# CXXC-type zinc finger protein 1 (Cxxc1), Mus musculus [Q9CWW7]

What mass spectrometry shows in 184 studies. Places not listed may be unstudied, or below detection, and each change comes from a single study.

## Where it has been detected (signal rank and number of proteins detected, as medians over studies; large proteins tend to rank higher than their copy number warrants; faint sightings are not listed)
- induced regulatory T cells [#790 of 3800 (1 study)]
- lung adenocarcinoma cells [#1300 of 5500 (1 study)]
- naive CD4+ T cells [#1300 of 4200 (2 studies, 1100 to 1500)]
- activated CD4+ T cells [#1400 of 4600 (2 studies, 1300 to 1600)]
- B cells [#2100 of 6800 (2 studies, 2000 to 2200)]
- spermatogonia [#2000 of 5900 (2 studies, 1400 to 2700)]
- forebrain excitatory neurons [#2200 of 4700 (1 study)]
- inhibitory forebrain neurons [#2000 of 3800 (1 study)]
- hepatoma cells [#3200 of 8600 (1 study)]
- spleen B cells [#2600 of 5900 (2 studies)]
- CD4+ T cells [#2900 of 7100 (6 studies, 2300 to 3300)]
- cerebellum [#2700 of 6000 (4 studies, 260 to 4200)]
- E0771 cells [#2800 of 6000 (1 study)]
- mast cells [#3000 of 6600 (1 study)]
- T cells [#2900 of 6100 (3 studies, 2000 to 3500)]
- embryo head [#3200 of 7400 (1 study)]
- ovary [#3300 of 7900 (1 study)]
- bone marrow monocytes [#2400 of 4100 (1 study)]
- pancreatic epithelial cells [#2800 of 5400 (1 study)]
- hippocampus [#3000 of 6000 (5 studies, 160 to 5300)]
- naive CD8+ T cells [#2600 of 4700 (2 studies, 2200 to 3100)]
- blood progenitor cells [#3500 of 8300 (1 study)]
- J774A.1 cells [#3000 of 5900 (1 study)]
- cortical neurons [#3300 of 6900 (3 studies, 2900 to 4300)]
- MH22a cells [#3100 of 6300 (1 study)]
- preMegE bone marrow progenitors [#2600 of 4200 (1 study)]
- bone marrow inflammatory monocytes [#3300 of 6700 (1 study)]
- lymph node T cells [#3400 of 7000 (1 study)]
- Th2 cells [#3400 of 7200 (2 studies, 3300 to 3600)]
- glomeruli [#4000 of 9700 (1 study)]
- intestinal crypts [#2600 of 4100 (1 study)]
- retinal progenitor cells [#2800 of 4700 (1 study)]
- pluripotent stem cells [#3400 of 7000 (1 study)]
- spermatocytes [#3500 of 7000 (1 study)]
- γδT17 cells [#3300 of 6100 (1 study)]
- somites [#3600 of 7500 (1 study)]
- posterior presomitic mesoderm [#3600 of 7400 (1 study)]
- CGR8 cells [#3300 of 6000 (1 study)]
- ML-1 cells [#3600 of 7000 (1 study)]
- round spermatids [#3600 of 7000 (1 study)]
- microglia [#3500 of 6700 (4 studies, 2600 to 5300)]
- immortalized bone marrow-derived macrophages [#3200 of 5700 (2 studies, 2800 to 3700)]
- natural killer cells [#2900 of 4600 (2 studies, 2800 to 3000)]
- Ba/F3 cells [#3100 of 5300 (2 studies, 3000 to 3300)]
- activated B cells [#3800 of 7800 (2 studies, 3600 to 4000)]
- head [#3300 of 5800 (1 study)]
- AML cells [#3300 of 5600 (1 study)]
- retina [#3400 of 6100 (5 studies, 2900 to 4100)]
- BV-2 cells [#3700 of 7100 (2 studies, 2200 to 5300)]
- thoracic aorta [#3900 of 7900 (1 study)]
- B16-F10 cells [#3800 of 7400 (1 study)]
- neocortex [#3200 of 5100 (1 study)]
- liver endothelial cells [#2800 of 4100 (1 study)]
- RAW264.7 cells [#3500 of 6200 (1 study)]
- marginal zone B cells [#3100 of 4900 (1 study)]
- splenic marginal zone B cells [#3100 of 4900 (1 study)]
- cytotoxic T cells [#3700 of 6800 (3 studies, 3600 to 3700)]
- embryonic stem cells [#3400 of 5700 (15 studies, middle half 2700 to 3800)]
- pancreatic islets [#3900 of 7200 (2 studies, 3600 to 4100)]
- Hepa 1-6 cells [#4000 of 7800 (1 study)]
- mini-oocytes [#3500 of 6000 (1 study)]
- anterior presomitic mesoderm [#4000 of 7500 (1 study)]
- midbrain [#3300 of 5100 (1 study)]
- hematopoietic progenitor cells [#3800 of 6600 (1 study)]
- embryo [#3500 of 5700 (1 study)]
- liver [#3500 of 5700 (5 studies, 700 to 4900)]
- cerebral cortex [#3300 of 4800 (2 studies, 1800 to 4700)]
- muscle stem cells [#3900 of 6900 (1 study)]
- gastruloids [#3500 of 5500 (1 study)]
- mIMCD-3 cells [#3500 of 5100 (2 studies, 3200 to 3800)]
- testis [#4600 of 8900 (2 studies, 3400 to 5800)]
- IMG microglial cells [#4400 of 7700 (2 studies, 3700 to 5000)]
- NSC-34 cells [#4000 of 6300 (1 study)]
- colon epithelial cells [#4300 of 7300 (2 studies, 4100 to 4500)]
- CD8+ T cells [#4100 of 6800 (9 studies, middle half 3400 to 4200)]
- kidney [#4500 of 7900 (5 studies, 560 to 5600)]
- MutuDC cells [#4000 of 6400 (1 study)]
- embryonic fibroblasts [#4100 of 6800 (10 studies, middle half 4000 to 4700)]
- thymus [#4500 of 7900 (2 studies, 3800 to 5200)]
- forearm bone [#4100 of 6400 (1 study)]
- bone marrow-derived macrophages [#4300 of 7200 (2 studies, 4000 to 4600)]
- glomerulus [#4100 of 6300 (3 studies, 3200 to 4300)]
- pelvis [#4000 of 6100 (1 study)]
- BMA3.1A7 cells [#3800 of 5500 (1 study)]
- femur [#4100 of 6200 (1 study)]
- striatum [#4400 of 7000 (2 studies, 3200 to 5600)]
- spleen [#4900 of 8300 (5 studies, 4100 to 5500)]
- podocytes [#4700 of 7400 (1 study)]
- splenic red pulp macrophages [#4400 of 6400 (1 study)]
- peritoneal macrophages [#4500 of 6800 (1 study)]
- N9 microglia [#4400 of 6300 (1 study)]
- Neuro-2a cells [#4700 of 7200 (2 studies, 4600 to 4900)]
- liver sinusoidal endothelial cells [#4500 of 6500 (1 study)]
- fibroblasts [#5100 of 7900 (1 study)]
- colon [#5600 of 9400 (2 studies, 5000 to 6100)]
- cultured microglia [#4900 of 7000 (1 study)]
- lung [#5500 of 8800 (4 studies, 4200 to 6300)]
- lung fibroblasts [#5000 of 7100 (1 study)]
- pancreatic cancer cells [#5000 of 7100 (1 study)]
- brain [#5200 of 7700 (6 studies, 3600 to 6700)]
- kidney glomerulus [#5600 of 8800 (1 study)]
- MIN6 cells [#5600 of 8300 (1 study)]
- neuroblastoma tumor [#5700 of 8200 (2 studies, 4400 to 6900)]
- primary neurons [#6200 of 9200 (1 study)]

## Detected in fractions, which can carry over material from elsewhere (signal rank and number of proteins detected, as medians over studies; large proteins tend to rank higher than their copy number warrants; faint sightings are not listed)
- embryonic stem cells, chromatin [#1300 of 7900 (1 study)]
- embryonic stem cells, nucleus [#1500 of 6700 (1 study)]
- embryonic stem cells, nuclear extract [#1100 of 3800 (1 study)]
- C2C12 cells, nucleus [#1400 of 5800 (1 study)]

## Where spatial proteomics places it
- nucleus [liver]
- nuclear chromatin [E14TG2a cells]
- chromatin [E14TG2a cells]

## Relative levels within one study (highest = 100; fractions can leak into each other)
- microglia 100, cultured microglia 14, BV-2 cells 12
- brain 100, stomach 36, spleen 30, bone marrow 29, down to lung 24
- fractions of neural stem cells: nucleus 100, whole 44, cytosol 33

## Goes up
- Clpp knockout vs control, both with non-targeting siRNA — immortalized mouse embryonic fibroblasts — quantified only in CLPP KO (n=3)
- low-pain neuromas vs uninjured intact nerves — sciatic nerve tissue of adult mice — 1.3× (n=6)

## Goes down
- LPS + IL-4 stimulation vs naive — primary B cells from mouse lymph nodes, activated in culture — 1.5× (n=3)
- anti-IgM (40 h) vs naive — B cells purified from lymph nodes of adult C57BL/6 mice — 1.6× (n=3)
- anti-IgM + anti-CD40 (40 h) vs naive — B cells purified from lymph nodes of adult C57BL/6 mice — 1.8× (n=3)
- anti-IgM + anti-CD40 + IL-4 (40 h) vs naive — B cells purified from lymph nodes of adult C57BL/6 mice — 1.6× (n=3)
- 4 weeks vs 1 week of age — brain of C57BL/6J mice — 2.8× (n=9)
- Ant2 knockout vs wild type — CD8 T cells from spleen of mice — quantified only in Wild type (n=5)
- Lonp1 siRNA knockdown vs non-targeting siRNA, both in Clpp knockout cells — immortalized mouse embryonic fibroblasts — quantified only in CLPP KO (n=3)
- 4 weeks vs 1 week of age — kidney of C57BL/6J mice — 2.1× (n=10)
- liver-specific Lonp1 knockout vs wild type — liver of mice — 1.7× (n=3)
- postnatal day 5 vs day 2 — oocytes isolated from mouse ovaries — 2× (n=6)

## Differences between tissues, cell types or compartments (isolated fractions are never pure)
- kidney vs brain — Mus musculus — 1.7× higher (n=2)
- liver vs brain — Mus musculus — 1.7× higher (n=2)
- nucleus vs whole cell input — mouse neural stem cells — 2.2× higher (n=4)
- nucleus vs cytosol — mouse neural stem cells — 3× higher (n=4)
- preCFU-E vs preMegE, both wild type — Mus musculus — 3.4× lower (n=3)

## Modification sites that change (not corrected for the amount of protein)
- S100 phosphorylation (Q9CWW7): 4OHT induction of cRAF-ErT2 (2 h) vs non-induced, both with DMSO — Erk1-knockout, Erk2-null mouse embryonic stem cells expressing analogue-sensitive Erk2 Q103A and inducible cRAF-ErT2 — 2.2× lower (n=3)
- S100 phosphorylation (Q9CWW7): pilocarpine-induced status epilepticus vs mock treatment, both 4 h after, diazepam given to both — hippocampus of adult male C57BL/6N mice — 1.6× lower (n=4)
- S114 phosphorylation (Q9CWW7): EPO vs untreated, wild-type JAK2 — mouse Ba/F3 pro-B cells expressing JAK2 — quantified only in WT EPO (n=4)
- S138 phosphorylation (Q9CWW7): TrkC D240A;D242A knock-in vs wild type — cortex of 4-6 week-old mice — 1.5× lower (n=4)